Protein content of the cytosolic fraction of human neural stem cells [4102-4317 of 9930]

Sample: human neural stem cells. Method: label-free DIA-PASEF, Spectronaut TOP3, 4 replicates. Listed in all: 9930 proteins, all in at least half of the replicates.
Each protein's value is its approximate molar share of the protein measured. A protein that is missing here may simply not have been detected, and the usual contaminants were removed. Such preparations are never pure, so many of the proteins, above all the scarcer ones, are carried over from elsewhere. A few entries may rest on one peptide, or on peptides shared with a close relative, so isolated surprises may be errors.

Receptor expression-enhancing protein 3 (REEP3): 37 ppm, annotated in: endoplasmic reticulum; Exportin-6 (XPO6): 37 ppm, annotated in: nucleus and cytoplasm; WD repeat-containing protein 89 (WDR89): 37 ppm; Dehydrogenase/reductase SDR family member 1 (DHRS1): 37 ppm, annotated in: endoplasmic reticulum; Argininosuccinate synthase (ASS1): 37 ppm, annotated in: cytoplasm and cytosol; Mitochondrial import inner membrane translocase subunit Tim8 A (TIMM8A): 37 ppm, annotated in: mitochondrion; Leucine-rich repeats and immunoglobulin-like domains protein 2 (LRIG2): 37 ppm, annotated in: cell membrane and cytoplasm; Transmembrane protein 53 (TMEM53): 37 ppm, annotated in: nucleus; Ras-related protein Rab-2B (RAB2B): 37 ppm, annotated in: cell membrane and endoplasmic reticulum; Gamma-taxilin (TXLNG): 37 ppm, annotated in: nucleus and cytoplasm; Coiled-coil domain-containing protein 9 (CCDC9): 37 ppm; NF-kappa-B-repressing factor (NKRF): 37 ppm, annotated in: nucleus and nucleolus; Synaptosomal-associated protein 29 (SNAP29): 37 ppm, annotated in: cytoplasm and Golgi; Vacuolar protein sorting-associated protein 11 homolog (VPS11): 37 ppm, annotated in: endosome and late endosome membrane; Non-homologous end-joining factor 1 (NHEJ1): 37 ppm, annotated in: nucleus and chromosome; ATPase family AAA domain-containing protein 3A (ATAD3A): 37 ppm, annotated in: mitochondrion; Rho guanine nucleotide exchange factor TIAM1 (TIAM1): 37 ppm, annotated in: cell junction and cell membrane.
Testin (TES): 37 ppm, annotated in: cytoplasm and cell junction; Lengsin (LGSN): 37 ppm; SUMO-interacting motif-containing protein 1 (SIMC1): 37 ppm, annotated in: nucleus and pml body; N-alpha-acetyltransferase 16, NatA auxiliary subunit (NAA16): 37 ppm; Putative pre-mRNA-splicing factor ATP-dependent RNA helicase DHX32 (DHX32): 37 ppm, annotated in: nucleus and mitochondrion; Ceramide synthase 6 (CERS6): 37 ppm, annotated in: endoplasmic reticulum; Microprocessor complex subunit DGCR8 (DGCR8): 37 ppm, annotated in: nucleus and nucleolus; Protein ITPRID2 (ITPRID2): 37 ppm, annotated in: cytoplasm; tRNA pseudouridine(38/39) synthase (PUS3): 37 ppm, annotated in: nucleus; Vacuolar protein sorting-associated protein 18 homolog (VPS18): 37 ppm, annotated in: late endosome membrane and lysosome; ORC ubiquitin ligase 1 (OBI1): 37 ppm, annotated in: chromosome; BRCA1-A complex subunit Abraxas 1 (ABRAXAS1): 37 ppm, annotated in: nucleus; Thioredoxin-like protein 4A (TXNL4A): 37 ppm, annotated in: nucleus; High affinity cGMP-specific 3',5'-cyclic phosphodiesterase 9A (PDE9A): 37 ppm, annotated in: cell projection and ruffle membrane; tRNA-splicing endonuclease subunit Sen2 (TSEN2): 37 ppm, annotated in: nucleus and nucleolus; Synaptotagmin-5 (SYT5): 37 ppm, annotated in: cytoplasmic vesicle and secretory vesicle; Gamma-aminobutyric acid receptor-associated protein (GABARAP): 37 ppm, annotated in: cytoplasmic vesicle and autophagosome membrane.
DNA methyltransferase 1-associated protein 1 (DMAP1): 37 ppm, annotated in: nucleus and cytoplasm; Membrane-associated guanylate kinase, WW and PDZ domain-containing protein 1 (MAGI1): 36 ppm, annotated in: cell junction and tight junction; Autophagy-related protein 9A (ATG9A): 36 ppm, annotated in: preautophagosomal structure membrane and cytoplasmic vesicle; E2F-associated phosphoprotein (EAPP): 36 ppm, annotated in: cytoplasm and nucleus; Glutamyl-tRNA(Gln) amidotransferase subunit A, mitochondrial (QRSL1): 36 ppm, annotated in: mitochondrion; SLIT-ROBO Rho GTPase-activating protein 3 (SRGAP3): 36 ppm; U3 small nucleolar ribonucleoprotein protein IMP3 (IMP3): 36 ppm, annotated in: nucleus and nucleolus; Methyltransferase-like 26 (METTL26): 36 ppm; Adenylate kinase isoenzyme 6 (AK6): 36 ppm, annotated in: cytoplasm and nucleus; G2 and S phase-expressed protein 1 (GTSE1): 36 ppm, annotated in: cytoplasm and cytoskeleton; Deoxyhypusine hydroxylase (DOHH): 36 ppm; Phosphatidylinositol 4-phosphate 3-kinase C2 domain-containing subunit beta (PIK3C2B): 36 ppm, annotated in: microsome and cell membrane; GTP-binding protein 10 (GTPBP10): 36 ppm, annotated in: nucleus and nucleolus; Homer protein homolog 1 (HOMER1): 36 ppm, annotated in: cytoplasm and postsynaptic density; Phospholipid phosphatase 3 (PLPP3): 36 ppm, annotated in: cell membrane and basolateral cell membrane; NADH dehydrogenase [ubiquinone] 1 beta subcomplex subunit 4 (NDUFB4): 36 ppm, annotated in: mitochondrion; Nuclear distribution protein nudE homolog 1 (NDE1): 36 ppm, annotated in: cytoplasm and cytoskeleton.
COMM domain-containing protein 8 (COMMD8): 36 ppm, annotated in: cytoplasm and nucleus; Stromal cell-derived factor 2-like protein 1 (SDF2L1): 36 ppm, annotated in: endoplasmic reticulum; Menin (MEN1): 36 ppm, annotated in: nucleus; Serine/threonine-protein kinase ULK1 (ULK1): 36 ppm, annotated in: cytoplasm and cytosol; Peroxisomal membrane protein PMP34 (SLC25A17): 36 ppm, annotated in: cytoplasm and peroxisome; HLA class I histocompatibility antigen, A alpha chain (HLA-A): 36 ppm, annotated in: cell membrane and endoplasmic reticulum; Histone H2AX (H2AX): 36 ppm, annotated in: nucleus and chromosome; GRIP and coiled-coil domain-containing protein 2 (GCC2): 36 ppm, annotated in: cytoplasm and Golgi; Fibulin-1 (FBLN1): 36 ppm, annotated in: secreted and extracellular space; Acetyl-coenzyme A synthetase, cytoplasmic (ACSS2): 36 ppm, annotated in: cytoplasm and cytosol; Syntaxin-binding protein 4 (STXBP4): 36 ppm, annotated in: cytoplasm; Plasminogen receptor (KT) (PLGRKT): 36 ppm, annotated in: cell membrane; Mitotic checkpoint serine/threonine-protein kinase BUB1 (BUB1): 36 ppm, annotated in: nucleus and chromosome; LIM domain-containing protein 2 (LIMD2): 36 ppm, annotated in: cytoplasm and nucleus; Exocyst complex component 3 (EXOC3): 36 ppm, annotated in: cytoplasm and perinuclear region; Succinate dehydrogenase cytochrome b560 subunit, mitochondrial (SDHC): 36 ppm, annotated in: mitochondrion; Ribulose-phosphate 3-epimerase (RPE): 36 ppm.
Leucine zipper putative tumor suppressor 2 (LZTS2): 36 ppm, annotated in: cytoplasm and cytoskeleton; Transcription initiation factor TFIID subunit 8 (TAF8): 36 ppm, annotated in: nucleus and cytoplasm; Fibroblast growth factor 2 (FGF2): 36 ppm, annotated in: secreted and nucleus; Cytospin-A (SPECC1L): 36 ppm, annotated in: cytoplasm and cytoskeleton; Dual specificity tyrosine-phosphorylation-regulated kinase 1A (DYRK1A): 36 ppm, annotated in: nucleus; Sister chromatid cohesion protein DCC1 (DSCC1): 36 ppm, annotated in: nucleus; Intermembrane lipid transfer protein VPS13C (VPS13C): 36 ppm, annotated in: mitochondrion and lipid droplet; Small COPII coat GTPase SAR1B (SAR1B): 36 ppm, annotated in: endoplasmic reticulum and Golgi; DnaJ homolog subfamily B member 6 (DNAJB6): 36 ppm, annotated in: cytoplasm and perinuclear region; Transmembrane protein 14C (TMEM14C): 36 ppm, annotated in: mitochondrion; Peptidyl-tRNA hydrolase 2, mitochondrial (PTRH2): 36 ppm, annotated in: mitochondrion; SURP and G-patch domain-containing protein 1 (SUGP1): 36 ppm, annotated in: nucleus; Membrane-associated phosphatidylinositol transfer protein 1 (PITPNM1): 36 ppm, annotated in: cytoplasm and Golgi; Mothers against decapentaplegic homolog 3 (SMAD3): 36 ppm, annotated in: cytoplasm and nucleus; Isocitrate dehydrogenase [NAD] subunit beta, mitochondrial (IDH3B): 36 ppm, annotated in: mitochondrion; TNF receptor-associated factor 6 (TRAF6): 36 ppm, annotated in: cytoplasm and cell cortex; Keratinocyte-associated transmembrane protein 2 (KCT2): 36 ppm, annotated in: membrane.
Centrosomal protein of 85 kDa-like (CEP85L): 36 ppm, annotated in: cytoplasm and cytoskeleton; RUS family member 1 (RUSF1): 36 ppm, annotated in: membrane; ER membrane protein complex subunit 5 (MMGT1): 36 ppm, annotated in: endoplasmic reticulum and Golgi; ARF GTPase-activating protein GIT2 (GIT2): 36 ppm; Phytanoyl-CoA hydroxylase-interacting protein-like (PHYHIPL): 36 ppm; Dehydrogenase/reductase SDR family member 7B (DHRS7B): 36 ppm, annotated in: endoplasmic reticulum; Zinc finger protein 48 (ZNF48): 36 ppm, annotated in: nucleus; Phosducin-like protein (PDCL): 36 ppm, annotated in: cell projection and cilium; Metalloendopeptidase OMA1, mitochondrial (OMA1): 36 ppm, annotated in: mitochondrion; Lysosomal dipeptide transporter MFSD1 (MFSD1): 36 ppm, annotated in: lysosome; RILP-like protein 1 (RILPL1): 36 ppm, annotated in: cytoplasm and cytosol; Fidgetin (FIGN): 36 ppm, annotated in: nucleus and cytoplasm; Ribonuclease H2 subunit B (RNASEH2B): 36 ppm, annotated in: nucleus; Spindlin interactor and repressor of chromatin-binding protein (SPINDOC): 36 ppm, annotated in: nucleus and chromosome; Dolichyl pyrophosphate Man9GlcNAc2 alpha-1,3-glucosyltransferase (ALG6): 36 ppm, annotated in: endoplasmic reticulum; Rho GTPase-activating protein 12 (ARHGAP12): 36 ppm; Fibroblast growth factor receptor substrate 2 (FRS2): 36 ppm, annotated in: endomembrane system.
Serine hydrolase RBBP9 (RBBP9): 36 ppm; Ras-specific guanine nucleotide-releasing factor RalGPS2 (RALGPS2): 36 ppm, annotated in: cytoplasm and cell membrane; PC4 and SFRS1-interacting protein (PSIP1): 36 ppm, annotated in: nucleus; Calpain-5 (CAPN5): 36 ppm; Oxysterol-binding protein-related protein 11 (OSBPL11): 36 ppm, annotated in: late endosome membrane and Golgi; Ski-like protein (SKIL): 36 ppm; High mobility group nucleosome-binding domain-containing protein 5 (HMGN5): 36 ppm, annotated in: nucleus; ER membrane protein complex subunit 8 (EMC8): 36 ppm, annotated in: endoplasmic reticulum; Integrin alpha-2 (ITGA2): 36 ppm, annotated in: membrane; Protein S100-A11 (S100A11): 36 ppm, annotated in: cytoplasm and nucleus; Succinate dehydrogenase [ubiquinone] cytochrome b small subunit, mitochondrial (SDHD): 36 ppm, annotated in: mitochondrion; Cohesin subunit SA-2 (STAG2): 36 ppm, annotated in: nucleus and chromosome; Nucleoside diphosphate kinase 3 (NME3): 35 ppm, annotated in: mitochondrion and cytoplasm; Receptor-type tyrosine-protein phosphatase eta (PTPRJ): 35 ppm, annotated in: cell membrane and cell projection; Polyamine-modulated factor 1 (PMF1): 35 ppm, annotated in: nucleus and chromosome; E3 ubiquitin-protein ligase RING2 (RNF2): 35 ppm, annotated in: nucleus and cytoplasm; Receptor-type tyrosine-protein phosphatase S (PTPRS): 35 ppm, annotated in: cell membrane and cell projection.
Bis(5'-adenosyl)-triphosphatase ENPP4 (ENPP4): 35 ppm, annotated in: cell membrane; Cilia- and flagella-associated protein 45 (CFAP45): 35 ppm, annotated in: cytoplasm and cytoskeleton; Condensin-2 complex subunit H2 (NCAPH2): 35 ppm, annotated in: nucleus and chromosome; Prolyl 4-hydroxylase subunit alpha-2 (P4HA2): 35 ppm, annotated in: endoplasmic reticulum; BTB/POZ domain-containing protein KCTD5 (KCTD5): 35 ppm, annotated in: cytoplasm and cytosol; Microfibrillar-associated protein 1 (MFAP1): 35 ppm, annotated in: nucleus; H/ACA ribonucleoprotein complex subunit 3 (NOP10): 35 ppm, annotated in: nucleus and nucleolus; REST corepressor 2 (RCOR2): 35 ppm, annotated in: nucleus; E3 ubiquitin-protein transferase MAEA (MAEA): 35 ppm, annotated in: cytoplasm and nucleus; DNA-directed RNA polymerase III subunit RPC2 (POLR3B): 35 ppm, annotated in: nucleus and cytoplasm; X-linked retinitis pigmentosa GTPase regulator (RPGR): 35 ppm, annotated in: cytoplasm and cytoskeleton; Fibrillin-3 (FBN3): 35 ppm, annotated in: secreted and extracellular space; Condensin-2 complex subunit G2 (NCAPG2): 35 ppm, annotated in: nucleus; E3 ubiquitin-protein ligase ZNF598 (ZNF598): 35 ppm, annotated in: cytoplasm and cytosol; Guanine nucleotide-binding protein G(z) subunit alpha (GNAZ): 35 ppm, annotated in: membrane; OX-2 membrane glycoprotein (CD200): 35 ppm, annotated in: cell membrane; Probable E3 ubiquitin-protein ligase HERC4 (HERC4): 35 ppm, annotated in: cytoplasm and cytosol.
UDP-N-acetylglucosamine--dolichyl-phosphate N-acetylglucosaminephosphotransferase (DPAGT1): 35 ppm, annotated in: endoplasmic reticulum; Rho guanine nucleotide exchange factor 40 (ARHGEF40): 35 ppm, annotated in: cytoplasm; PHD finger protein 10 (PHF10): 35 ppm, annotated in: nucleus; Ubiquitin-like protein 7 (UBL7): 35 ppm; ATP-dependent RNA helicase DDX51 (DDX51): 35 ppm, annotated in: nucleus and nucleolus; Ubiquitin carboxyl-terminal hydrolase 19 (USP19): 35 ppm, annotated in: endoplasmic reticulum; Peroxisome biogenesis factor 10 (PEX10): 35 ppm, annotated in: peroxisome; REST corepressor 1 (RCOR1): 35 ppm, annotated in: nucleus; Ankyrin-2 (ANK2): 35 ppm, annotated in: cytoplasm and cytoskeleton; FAD-dependent oxidoreductase domain-containing protein 1 (FOXRED1): 35 ppm, annotated in: mitochondrion; Mitogen-activated protein kinase 12 (MAPK12): 35 ppm, annotated in: cytoplasm and nucleus; Retrotransposon Gag-like protein 8C (RTL8C): 35 ppm; Uncharacterized protein C1orf159 (C1orf159): 35 ppm, annotated in: membrane; Putative RNA-binding protein 15B (RBM15B): 35 ppm, annotated in: nucleus and nucleoplasm; Zinc finger protein 593 (ZNF593): 35 ppm, annotated in: nucleus and nucleolus; G2/mitotic-specific cyclin-B1 (CCNB1): 35 ppm, annotated in: cytoplasm and nucleus; Telomerase-binding protein EST1A (SMG6): 35 ppm, annotated in: nucleus and nucleolus.
Small ribosomal subunit protein uS17m (MRPS17): 35 ppm, annotated in: mitochondrion; DNA polymerase epsilon subunit 2 (POLE2): 35 ppm, annotated in: nucleus; Thymosin beta-4 (TMSB4X): 35 ppm, annotated in: cytoplasm and cytoskeleton; Probable thioesterase PNKD (PNKD): 35 ppm, annotated in: cell membrane and mitochondrion; Sec1 family domain-containing protein 2 (SCFD2): 35 ppm; AP-1 complex subunit sigma-1A (AP1S1): 35 ppm, annotated in: Golgi and cytoplasmic vesicle membrane; Mediator of DNA damage checkpoint protein 1 (MDC1): 35 ppm, annotated in: nucleus and chromosome; Palmitoyltransferase ZDHHC13 (ZDHHC13): 35 ppm, annotated in: Golgi and cytoplasmic vesicle membrane; Non-structural maintenance of chromosomes element 3 homolog (NSMCE3): 35 ppm, annotated in: cytoplasm and nucleus; Transcription factor E2-alpha (TCF3): 35 ppm, annotated in: nucleus; Mitochondrial fission regulator 2 (MTFR2): 35 ppm, annotated in: mitochondrion; Myosin light chain kinase, smooth muscle (MYLK): 35 ppm, annotated in: cytoplasm and cell projection; Plasma membrane calcium-transporting ATPase 4 (ATP2B4): 35 ppm, annotated in: cell membrane and cell projection; Replication termination factor 2 (RTF2): 35 ppm, annotated in: chromosome; NADH dehydrogenase [ubiquinone] 1 alpha subcomplex subunit 2 (NDUFA2): 35 ppm, annotated in: mitochondrion; Insulin-like growth factor 1 receptor (IGF1R): 35 ppm, annotated in: cell membrane; Protein regulator of cytokinesis 1 (PRC1): 35 ppm, annotated in: nucleus and cytoplasm.
Casein kinase I isoform delta (CSNK1D): 35 ppm, annotated in: cytoplasm and nucleus; Nonsense-mediated mRNA decay factor SMG8 (SMG8): 35 ppm; Geranylgeranyl transferase type-1 subunit beta (PGGT1B): 35 ppm; Armadillo repeat-containing protein 8 (ARMC8): 35 ppm, annotated in: nucleus and cytoplasm; Coiled-coil domain-containing protein 43 (CCDC43): 35 ppm; BTB/POZ domain-containing protein KCTD15 (KCTD15): 35 ppm, annotated in: nucleus; U3 small nucleolar RNA-associated protein 14 homolog A (UTP14A): 35 ppm, annotated in: nucleus and nucleolus; Anillin (ANLN): 35 ppm, annotated in: nucleus and cytoplasm; Prenylated Rab acceptor protein 1 (RABAC1): 35 ppm, annotated in: cell membrane and cytoplasm; Ubiquitin-conjugating enzyme E2 E2 (UBE2E2): 35 ppm; Pre-rRNA-processing protein TSR2 homolog (TSR2): 35 ppm; Zinc fingers and homeoboxes protein 1 (ZHX1): 35 ppm, annotated in: nucleus; Diphosphoinositol polyphosphate phosphohydrolase 3-alpha (NUDT10): 35 ppm, annotated in: cytoplasm; Disco-interacting protein 2 homolog A (DIP2A): 35 ppm, annotated in: cell membrane and mitochondrion; Lactadherin (MFGE8): 35 ppm, annotated in: membrane and secreted; Serine/threonine-protein phosphatase 6 regulatory ankyrin repeat subunit A (ANKRD28): 35 ppm, annotated in: nucleus and nucleoplasm; Activating signal cointegrator 1 complex subunit 1 (ASCC1): 35 ppm, annotated in: nucleus.
Receptor tyrosine-protein kinase erbB-2 (ERBB2): 35 ppm, annotated in: cell membrane and cell projection; Mediator of RNA polymerase II transcription subunit 29 (MED29): 35 ppm, annotated in: nucleus; Protein Spindly (SPDL1): 35 ppm, annotated in: cytoplasm and cytoskeleton; DNA-binding protein REPIN1 (REPIN1): 34 ppm, annotated in: nucleus and cytoplasm; E3 ubiquitin-protein ligase RNF114 (RNF114): 34 ppm, annotated in: cytoplasm and nucleus; Amyloid beta precursor like protein 2 (APLP2): 34 ppm, annotated in: cell membrane and nucleus; Endonuclease domain-containing 1 protein (ENDOD1): 34 ppm, annotated in: secreted; Mitochondrial inner membrane protein OXA1L (OXA1L): 34 ppm, annotated in: mitochondrion; Transmembrane protein 87A (TMEM87A): 34 ppm, annotated in: cell membrane and Golgi; Constitutive coactivator of PPAR-gamma-like protein 1 (FAM120A): 34 ppm, annotated in: cytoplasm and cell membrane; Occludin (OCLN): 34 ppm, annotated in: cell membrane and cell junction; WD repeat-containing protein 13 (WDR13): 34 ppm, annotated in: nucleus; Distal membrane-arm assembly complex protein 2 (DMAC2): 34 ppm, annotated in: mitochondrion; Four and a half LIM domains protein 3 (FHL3): 34 ppm, annotated in: nucleus and cytoplasm; Amyloid beta precursor protein binding family B member 1 (APBB1): 34 ppm, annotated in: cell membrane and cytoplasm; PDZ domain-containing protein 8 (PDZD8): 34 ppm, annotated in: endoplasmic reticulum; Nectin-1 (NECTIN1): 34 ppm, annotated in: cell membrane and cell junction.
Gamma-tubulin complex component 6 (TUBGCP6): 34 ppm, annotated in: cytoplasm and cytoskeleton; Sorting nexin-15 (SNX15): 34 ppm, annotated in: cytoplasm and membrane; Microtubule cross-linking factor 2 (MTCL2): 34 ppm, annotated in: cytoplasm and cytoskeleton; Transmembrane 9 superfamily member 1 (TM9SF1): 34 ppm, annotated in: lysosome and cytoplasmic vesicle; Epsin-2 (EPN2): 34 ppm, annotated in: cytoplasm and cytoplasmic vesicle; Adaptin ear-binding coat-associated protein 2 (NECAP2): 34 ppm, annotated in: cytoplasmic vesicle and clathrin-coated vesicle membrane; Uncharacterized protein KIAA2013 (KIAA2013): 34 ppm, annotated in: membrane; Sentrin-specific protease 3 (SENP3): 34 ppm, annotated in: nucleus and nucleolus; PAS domain-containing serine/threonine-protein kinase (PASK): 34 ppm, annotated in: cytoplasm and nucleus; Phosphatidylserine lipase ABHD16A (ABHD16A): 34 ppm, annotated in: membrane; Uncharacterized protein C1orf198 (C1orf198): 34 ppm, annotated in: cytoplasm; Actin, alpha skeletal muscle (ACTA1): 34 ppm, annotated in: cytoplasm and cytoskeleton.